Plasmodium falciparum PF3D7_1367700 – Alanine--tRNA ligase

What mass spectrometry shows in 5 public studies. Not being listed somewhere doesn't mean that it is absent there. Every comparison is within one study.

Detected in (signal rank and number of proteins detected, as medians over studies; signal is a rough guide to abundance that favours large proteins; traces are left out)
• asexual blood stage (Plasmodium falciparum with Homo sapiens) — no. 300 of 5900 (1 study)
• stage V gametocytes — no. 400 of 2300 (1 study)
• cultured cells — no. 810 of 3800 (2 studies, 680 to 940)
• gametocytes — no. 1500 of 4300 (1 study)
• cultured cells (Plasmodium falciparum with Homo sapiens) — no. 1300 of 2500 (1 study)